## USO1 (USO1 vesicle transport factor), Chlorocebus sabaeus [A0A0D9QXC7]

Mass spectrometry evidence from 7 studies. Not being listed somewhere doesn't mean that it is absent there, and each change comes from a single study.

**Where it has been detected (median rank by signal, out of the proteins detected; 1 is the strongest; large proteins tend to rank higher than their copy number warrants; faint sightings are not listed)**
- Vero E6 cells (Chlorocebus sabaeus with Severe acute respiratory syndrome coronavirus 2); no. 540 of 2900 (6 studies, 360 to 1700)
- COS-7 cells; no. 1800 of 7900 (1 study)
- Vero E6 cells; no. 2000 of 5100 (2 studies, 1800 to 2100)